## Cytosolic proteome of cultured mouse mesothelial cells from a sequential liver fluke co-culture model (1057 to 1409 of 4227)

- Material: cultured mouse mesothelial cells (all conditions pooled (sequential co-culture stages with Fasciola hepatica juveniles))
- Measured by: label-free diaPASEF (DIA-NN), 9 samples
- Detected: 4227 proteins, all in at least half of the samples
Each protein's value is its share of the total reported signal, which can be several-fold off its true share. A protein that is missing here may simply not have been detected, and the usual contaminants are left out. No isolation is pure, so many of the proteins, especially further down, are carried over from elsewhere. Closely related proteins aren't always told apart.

| rank | gene | share (%) | detected in |
| --- | --- | --- | --- |
| 1057 | Polr2e | 0.013 | 9/9 |
| 1058 | Kdm1a | 0.013 | 9/9 |
| 1059 | Slk | 0.013 | 9/9 |
| 1060 | Gm5478 | 0.013 | 9/9 |
| 1061 | Ilk | 0.013 | 9/9 |
| 1062 | Ada | 0.013 | 9/9 |
| 1063 | Cdc73 | 0.013 | 9/9 |
| 1064 | Mcmbp | 0.013 | 9/9 |
| 1065 | Dctn1 | 0.013 | 9/9 |
| 1066 | Fto | 0.013 | 9/9 |
| 1067 | Gphn | 0.013 | 9/9 |
| 1068 | Tia1/Tial1 | 0.013 | 9/9 |
| 1069 | Cat | 0.013 | 9/9 |
| 1070 | Ap1g1 | 0.013 | 9/9 |
| 1071 | Hagh | 0.013 | 9/9 |
| 1072 | Ap1m1 | 0.013 | 9/9 |
| 1073 | Hk1 | 0.013 | 9/9 |
| 1074 | Igbp1 | 0.013 | 9/9 |
| 1075 | Qki | 0.013 | 9/9 |
| 1076 | Prpf19 | 0.013 | 9/9 |
| 1077 | Lims1 | 0.013 | 9/9 |
| 1078 | Ap2m1 | 0.013 | 9/9 |
| 1079 | Dcun1d4 | 0.013 | 8/9 |
| 1080 | Cnot1 | 0.013 | 9/9 |
| 1081 | Ncaph | 0.013 | 9/9 |
| 1082 | Dnajc2 | 0.013 | 9/9 |
| 1083 | Septin9 | 0.013 | 9/9 |
| 1084 | Cd2ap | 0.013 | 9/9 |
| 1085 | Ubr4 | 0.013 | 9/9 |
| 1086 | Xpo7 | 0.013 | 9/9 |
| 1087 | Asrgl1 | 0.013 | 9/9 |
| 1088 | Cdk6 | 0.013 | 9/9 |
| 1089 | Tjp2 | 0.013 | 9/9 |
| 1090 | Sumf2 | 0.013 | 9/9 |
| 1091 | U2af2 | 0.013 | 9/9 |
| 1092 | Fermt2 | 0.013 | 9/9 |
| 1093 | Setd7 | 0.013 | 9/9 |
| 1094 | Copg1 | 0.013 | 9/9 |
| 1095 | Ddx41 | 0.013 | 9/9 |
| 1096 | Prmt3 | 0.013 | 9/9 |
| 1097 | Rragc | 0.013 | 9/9 |
| 1098 | Hspa14 | 0.012 | 9/9 |
| 1099 | Ddx17 | 0.012 | 9/9 |
| 1100 | Ccdc124 | 0.012 | 9/9 |
| 1101 | Bola1 | 0.012 | 9/9 |
| 1102 | Eif4g3 | 0.012 | 9/9 |
| 1103 | Ppp1r18 | 0.012 | 9/9 |
| 1104 | Smc1a | 0.012 | 9/9 |
| 1105 | Ppie | 0.012 | 9/9 |
| 1106 | Apeh | 0.012 | 9/9 |
| 1107 | Trap1 | 0.012 | 9/9 |
| 1108 | Metap1 | 0.012 | 9/9 |
| 1109 | Carhsp1 | 0.012 | 9/9 |
| 1110 | Dph5 | 0.012 | 9/9 |
| 1111 | Cpne1 | 0.012 | 9/9 |
| 1112 | Cops6 | 0.012 | 9/9 |
| 1113 | Psmg1 | 0.012 | 9/9 |
| 1114 | Hnrnpll | 0.012 | 9/9 |
| 1115 | Dck | 0.012 | 9/9 |
| 1116 | Tardbp | 0.012 | 9/9 |
| 1117 | Xrcc5 | 0.012 | 9/9 |
| 1118 | Gar1 | 0.012 | 9/9 |
| 1119 | Arpc5l | 0.012 | 9/9 |
| 1120 | Sap18 | 0.012 | 9/9 |
| 1121 | Ube2o | 0.012 | 9/9 |
| 1122 | Ehd4 | 0.012 | 9/9 |
| 1123 | Ube2z | 0.012 | 9/9 |
| 1124 | Cpsf3 | 0.012 | 9/9 |
| 1125 | Ccdc6 | 0.012 | 9/9 |
| 1126 | Prpsap2 | 0.012 | 9/9 |
| 1127 | Celf1 | 0.012 | 9/9 |
| 1128 | Thrap3 | 0.012 | 9/9 |
| 1129 | Hikeshi | 0.012 | 9/9 |
| 1130 | Plcg1 | 0.012 | 9/9 |
| 1131 | Setd3 | 0.012 | 9/9 |
| 1132 | Pfdn4 | 0.012 | 9/9 |
| 1133 | Swap70 | 0.012 | 9/9 |
| 1134 | Enah | 0.012 | 9/9 |
| 1135 | Atp6v1b2 | 0.012 | 9/9 |
| 1136 | Pnpo | 0.012 | 9/9 |
| 1137 | Cd36 | 0.012 | 6/9 |
| 1138 | Gstm7 | 0.012 | 9/9 |
| 1139 | Hbs1l | 0.012 | 9/9 |
| 1140 | Mdh2 | 0.012 | 9/9 |
| 1141 | Septin7 | 0.012 | 9/9 |
| 1142 | Dpysl4 | 0.012 | 6/9 |
| 1143 | Elp2 | 0.012 | 9/9 |
| 1144 | Igf2bp3 | 0.012 | 9/9 |
| 1145 | Eef1e1 | 0.012 | 9/9 |
| 1146 | Grb2 | 0.012 | 9/9 |
| 1147 | Hnrnpul2 | 0.012 | 9/9 |
| 1148 | Rab21 | 0.012 | 9/9 |
| 1149 | Srpk1 | 0.012 | 9/9 |
| 1150 | Nono | 0.012 | 9/9 |
| 1151 | Pithd1 | 0.012 | 9/9 |
| 1152 | Pitpnb | 0.012 | 9/9 |
| 1153 | Casp7 | 0.012 | 9/9 |
| 1154 | Ppm1a | 0.012 | 9/9 |
| 1155 | Nqo1 | 0.012 | 9/9 |
| 1156 | Usp15 | 0.012 | 9/9 |
| 1157 | Dctpp1 | 0.012 | 9/9 |
| 1158 | Rbck1 | 0.012 | 9/9 |
| 1159 | Myh11/Myh9 | 0.012 | 9/9 |
| 1160 | Rps6ka3 | 0.012 | 9/9 |
| 1161 | Cetn2 | 0.012 | 9/9 |
| 1162 | Gcn1 | 0.012 | 9/9 |
| 1163 | Fam107b | 0.012 | 9/9 |
| 1164 | Srp9 | 0.012 | 9/9 |
| 1165 | Rab3ip | 0.012 | 5/9 |
| 1166 | Vac14 | 0.012 | 9/9 |
| 1167 | Cd2bp2 | 0.012 | 9/9 |
| 1168 | Rab14 | 0.012 | 9/9 |
| 1169 | Supt6h | 0.012 | 9/9 |
| 1170 | Snx1 | 0.011 | 9/9 |
| 1171 | Agl | 0.011 | 9/9 |
| 1172 | Aga | 0.011 | 9/9 |
| 1173 | Clns1a | 0.011 | 9/9 |
| 1174 | Klc2 | 0.011 | 9/9 |
| 1175 | Ppp4c | 0.011 | 9/9 |
| 1176 | Cnrip1 | 0.011 | 9/9 |
| 1177 | Cluh | 0.011 | 9/9 |
| 1178 | Mark2 | 0.011 | 9/9 |
| 1179 | Eif2a | 0.011 | 9/9 |
| 1180 | Ipo11 | 0.011 | 9/9 |
| 1181 | Gsk3b | 0.011 | 9/9 |
| 1182 | Hsdl1 | 0.011 | 9/9 |
| 1183 | Ado | 0.011 | 9/9 |
| 1184 | Arf2 | 0.011 | 9/9 |
| 1185 | Mybbp1a | 0.011 | 9/9 |
| 1186 | Ap2a1 | 0.011 | 9/9 |
| 1187 | Urod | 0.011 | 9/9 |
| 1188 | Gstm2 | 0.011 | 9/9 |
| 1189 | Ttc1 | 0.011 | 9/9 |
| 1190 | Gpatch11 | 0.011 | 9/9 |
| 1191 | Lgals3 | 0.011 | 9/9 |
| 1192 | Tcaf2 | 0.011 | 9/9 |
| 1193 | Cops3 | 0.011 | 9/9 |
| 1194 | Stat1 | 0.011 | 9/9 |
| 1195 | Cfap20 | 0.011 | 9/9 |
| 1196 | Usp10 | 0.011 | 9/9 |
| 1197 | Phf5a | 0.011 | 9/9 |
| 1198 | Pycr3 | 0.011 | 9/9 |
| 1199 | Srrm1 | 0.011 | 9/9 |
| 1200 | Kcnab2 | 0.011 | 9/9 |
| 1201 | Prpsap1 | 0.011 | 9/9 |
| 1202 | Ubfd1 | 0.011 | 9/9 |
| 1203 | Trmt112 | 0.011 | 9/9 |
| 1204 | Dynlrb1 | 0.011 | 9/9 |
| 1205 | Supt5h | 0.011 | 9/9 |
| 1206 | Rnps1 | 0.011 | 9/9 |
| 1207 | Serpinb6c | 0.011 | 9/9 |
| 1208 | Chmp1b2 | 0.011 | 9/9 |
| 1209 | Pin4 | 0.011 | 9/9 |
| 1210 | Tes | 0.011 | 9/9 |
| 1211 | Uba3 | 0.011 | 9/9 |
| 1212 | Capn1 | 0.011 | 9/9 |
| 1213 | Cutc | 0.011 | 9/9 |
| 1214 | RtcA | 0.011 | 9/9 |
| 1215 | Dek | 0.011 | 9/9 |
| 1216 | Nrbp1 | 0.011 | 9/9 |
| 1217 | Rap1gds1 | 0.011 | 9/9 |
| 1218 | Hnrnpl | 0.011 | 9/9 |
| 1219 | Metap2 | 0.011 | 9/9 |
| 1220 | Hnrnpr | 0.011 | 9/9 |
| 1221 | Epb41l2 | 0.011 | 9/9 |
| 1222 | Babam2 | 0.011 | 9/9 |
| 1223 | Cops2 | 0.011 | 9/9 |
| 1224 | Trmu | 0.011 | 9/9 |
| 1225 | Usp47 | 0.011 | 9/9 |
| 1226 | Igf2bp2 | 0.011 | 9/9 |
| 1227 | Myo6 | 0.011 | 9/9 |
| 1228 | Gnb1 | 0.011 | 9/9 |
| 1229 | Ap2b1 | 0.011 | 9/9 |
| 1230 | Pabpn1 | 0.011 | 9/9 |
| 1231 | Hk2 | 0.011 | 9/9 |
| 1232 | Mettl1 | 0.011 | 9/9 |
| 1233 | Hebp1 | 0.011 | 9/9 |
| 1234 | Uck2 | 0.011 | 9/9 |
| 1235 | Cdk11b | 0.011 | 9/9 |
| 1236 | Cs | 0.011 | 9/9 |
| 1237 | Gtf2f2 | 0.011 | 9/9 |
| 1238 | Drg1 | 0.011 | 9/9 |
| 1239 | Parn | 0.011 | 9/9 |
| 1240 | Gyg1 | 0.011 | 9/9 |
| 1241 | Larp1 | 0.011 | 9/9 |
| 1242 | Nqo2 | 0.011 | 9/9 |
| 1243 | Creld2 | 0.011 | 9/9 |
| 1244 | Stk24 | 0.011 | 9/9 |
| 1245 | Erp44 | 0.011 | 9/9 |
| 1246 | Cuta | 0.011 | 9/9 |
| 1247 | Polr2b | 0.011 | 9/9 |
| 1248 | Msh2 | 0.011 | 9/9 |
| 1249 | Akap12 | 0.011 | 9/9 |
| 1250 | Ces1b | 0.011 | 9/9 |
| 1251 | Trmt2a | 0.011 | 9/9 |
| 1252 | Ppp5c | 0.011 | 9/9 |
| 1253 | Atp2a2 | 0.01 | 9/9 |
| 1254 | Wnk1 | 0.01 | 9/9 |
| 1255 | Smtn | 0.01 | 9/9 |
| 1256 | Atp6v1h | 0.01 | 9/9 |
| 1257 | Aacs | 0.01 | 9/9 |
| 1258 | Srp14 | 0.01 | 9/9 |
| 1259 | Ppm1f | 0.01 | 9/9 |
| 1260 | Czib | 0.01 | 9/9 |
| 1261 | Cab39 | 0.01 | 9/9 |
| 1262 | Pak1 | 0.01 | 9/9 |
| 1263 | Sms | 0.01 | 9/9 |
| 1264 | Wdr26 | 0.01 | 9/9 |
| 1265 | Cdk9 | 0.01 | 9/9 |
| 1266 | Gsn | 0.01 | 9/9 |
| 1267 | Nudt4 | 0.01 | 9/9 |
| 1268 | Ddx54 | 0.01 | 9/9 |
| 1269 | Add1 | 0.01 | 9/9 |
| 1270 | Ppp1r9b | 0.01 | 9/9 |
| 1271 | Camk2d | 0.01 | 9/9 |
| 1272 | Zyx | 0.01 | 9/9 |
| 1273 | Nxn | 0.01 | 9/9 |
| 1274 | Prpf38a | 0.01 | 9/9 |
| 1275 | Pacsin2 | 0.01 | 9/9 |
| 1276 | Abcb1b/Abcb1a | 0.01 | 9/9 |
| 1277 | Mtrfr | 0.01 | 9/9 |
| 1278 | Rex1bd | 0.01 | 9/9 |
| 1279 | Snx6 | 0.01 | 9/9 |
| 1280 | Rnaseh2a | 0.01 | 9/9 |
| 1281 | Pdxdc1 | 0.01 | 9/9 |
| 1282 | Plbd2 | 0.01 | 9/9 |
| 1283 | Rbmx | 0.01 | 9/9 |
| 1284 | Ddx47 | 0.01 | 9/9 |
| 1285 | Inppl1 | 0.01 | 9/9 |
| 1286 | Gtpbp1 | 0.01 | 9/9 |
| 1287 | Osbp | 0.01 | 9/9 |
| 1288 | Yap1 | 0.01 | 9/9 |
| 1289 | Denr | 0.01 | 9/9 |
| 1290 | Acyp1 | 0.01 | 9/9 |
| 1291 | Xrcc6 | 0.01 | 9/9 |
| 1292 | Txndc9 | 0.01 | 9/9 |
| 1293 | Uso1 | 0.01 | 9/9 |
| 1294 | Chmp3 | 0.01 | 9/9 |
| 1295 | Syne1 | 0.01 | 9/9 |
| 1296 | Efl1 | 0.01 | 9/9 |
| 1297 | Smarca1/Smarca5 | 0.01 | 9/9 |
| 1298 | Ckap5 | 0.01 | 9/9 |
| 1299 | Prkaa1 | 0.01 | 9/9 |
| 1300 | Lgmn | 0.01 | 9/9 |
| 1301 | Fkbp10 | 0.01 | 9/9 |
| 1302 | Ppp6r3 | 0.01 | 9/9 |
| 1303 | Fam91a1 | 0.0099 | 9/9 |
| 1304 | Ncapg | 0.0099 | 9/9 |
| 1305 | Itga6 | 0.0099 | 7/9 |
| 1306 | Polr1b | 0.0099 | 9/9 |
| 1307 | Mix23 | 0.0099 | 9/9 |
| 1308 | Actg2 | 0.0099 | 5/9 |
| 1309 | Lrrfip1 | 0.0099 | 9/9 |
| 1310 | Snrpa | 0.0099 | 9/9 |
| 1311 | Nfkb2 | 0.0099 | 9/9 |
| 1312 | Ap3b1 | 0.0099 | 9/9 |
| 1313 | Dcxr | 0.0099 | 9/9 |
| 1314 | Dnaaf10 | 0.0099 | 9/9 |
| 1315 | Insrr | 0.0099 | 9/9 |
| 1316 | Polr2h | 0.0099 | 9/9 |
| 1317 | Ces1h | 0.0098 | 9/9 |
| 1318 | Vasp | 0.0098 | 9/9 |
| 1319 | Sec23b | 0.0098 | 9/9 |
| 1320 | Znf622 | 0.0098 | 9/9 |
| 1321 | Babam1 | 0.0098 | 9/9 |
| 1322 | Prpf6 | 0.0097 | 9/9 |
| 1323 | Ap1s2 | 0.0097 | 9/9 |
| 1324 | Srp72 | 0.0097 | 9/9 |
| 1325 | Inpp5f | 0.0097 | 9/9 |
| 1326 | Akt1 | 0.0097 | 9/9 |
| 1327 | Szrd1 | 0.0097 | 9/9 |
| 1328 | Wipi2 | 0.0097 | 9/9 |
| 1329 | Thumpd3 | 0.0097 | 9/9 |
| 1330 | Plin3 | 0.0097 | 9/9 |
| 1331 | Fhl1 | 0.0097 | 9/9 |
| 1332 | Pdcl3 | 0.0097 | 9/9 |
| 1333 | Pdcl | 0.0097 | 9/9 |
| 1334 | Lyar | 0.0096 | 9/9 |
| 1335 | Trmt6 | 0.0096 | 9/9 |
| 1336 | Dnm2 | 0.0096 | 9/9 |
| 1337 | Gstp3 | 0.0096 | 9/9 |
| 1338 | Ddah2 | 0.0096 | 9/9 |
| 1339 | Hexb | 0.0095 | 9/9 |
| 1340 | Sec23ip | 0.0095 | 9/9 |
| 1341 | Actl6a | 0.0095 | 9/9 |
| 1342 | Puf60 | 0.0095 | 9/9 |
| 1343 | Serf2 | 0.0095 | 9/9 |
| 1344 | Cul4b | 0.0095 | 9/9 |
| 1345 | Lsm1 | 0.0095 | 9/9 |
| 1346 | Larp4 | 0.0095 | 9/9 |
| 1347 | Eif2b1 | 0.0094 | 9/9 |
| 1348 | Nudt21 | 0.0094 | 9/9 |
| 1349 | U2af1 | 0.0094 | 9/9 |
| 1350 | Nup205 | 0.0094 | 9/9 |
| 1351 | Kif2a | 0.0094 | 9/9 |
| 1352 | Ykt6 | 0.0094 | 9/9 |
| 1353 | Stat3 | 0.0094 | 9/9 |
| 1354 | Cmss1 | 0.0094 | 9/9 |
| 1355 | Khdrbs1 | 0.0094 | 9/9 |
| 1356 | Chm | 0.0094 | 9/9 |
| 1357 | Uap1l1 | 0.0094 | 9/9 |
| 1358 | H2ac4/H2ac6/H2ac7/… | 0.0094 | 9/9 |
| 1359 | Nisch | 0.0094 | 9/9 |
| 1360 | Sec24c | 0.0094 | 9/9 |
| 1361 | Polr1d | 0.0093 | 9/9 |
| 1362 | Cdc5l | 0.0093 | 9/9 |
| 1363 | Sh3gl1 | 0.0093 | 9/9 |
| 1364 | Dab2 | 0.0093 | 9/9 |
| 1365 | Hirip3 | 0.0093 | 9/9 |
| 1366 | Tonsl | 0.0093 | 9/9 |
| 1367 | Ppp3ca | 0.0093 | 9/9 |
| 1368 | Pcyt2 | 0.0093 | 9/9 |
| 1369 | Mapt | 0.0093 | 9/9 |
| 1370 | Mon2 | 0.0093 | 9/9 |
| 1371 | Cttnbp2nl | 0.0093 | 9/9 |
| 1372 | Snrnp40 | 0.0093 | 9/9 |
| 1373 | Gpd1l | 0.0093 | 9/9 |
| 1374 | Abcb1a | 0.0093 | 9/9 |
| 1375 | Pofut2 | 0.0093 | 9/9 |
| 1376 | Cops5 | 0.0093 | 9/9 |
| 1377 | Lyplal1 | 0.0093 | 9/9 |
| 1378 | Fnta | 0.0093 | 9/9 |
| 1379 | Psmg4 | 0.0093 | 9/9 |
| 1380 | Rock2 | 0.0093 | 9/9 |
| 1381 | Rragb/Rraga | 0.0092 | 9/9 |
| 1382 | Get4 | 0.0092 | 9/9 |
| 1383 | Timeless | 0.0092 | 9/9 |
| 1384 | Morf4l2 | 0.0092 | 9/9 |
| 1385 | Ifrd2 | 0.0092 | 9/9 |
| 1386 | Atp6v1d | 0.0092 | 9/9 |
| 1387 | Rabggta | 0.0092 | 9/9 |
| 1388 | Pak3/Pak2 | 0.0092 | 9/9 |
| 1389 | Acacb/Acaca | 0.0092 | 9/9 |
| 1390 | Ndufa5 | 0.0092 | 8/9 |
| 1391 | Herc4 | 0.0092 | 9/9 |
| 1392 | Srp54 | 0.0092 | 9/9 |
| 1393 | Eps15 | 0.0091 | 9/9 |
| 1394 | Ctbp1 | 0.0091 | 9/9 |
| 1395 | Mtrex | 0.0091 | 9/9 |
| 1396 | Apbb1ip | 0.0091 | 9/9 |
| 1397 | Spag9 | 0.0091 | 9/9 |
| 1398 | Nudt9 | 0.0091 | 9/9 |
| 1399 | Prkar2b | 0.0091 | 9/9 |
| 1400 | Rgl2 | 0.0091 | 9/9 |
| 1401 | Fbxo22 | 0.0091 | 9/9 |
| 1402 | Cachd1 | 0.0091 | 8/9 |
| 1403 | Cyfip2/Cyfip1 | 0.009 | 9/9 |
| 1404 | Ppp3r1 | 0.009 | 9/9 |
| 1405 | Rabif | 0.009 | 9/9 |
| 1406 | Rfc4 | 0.009 | 9/9 |
| 1407 | Tbcb | 0.009 | 9/9 |
| 1408 | Ilf3 | 0.009 | 9/9 |
| 1409 | Msrb3 | 0.009 | 9/9 |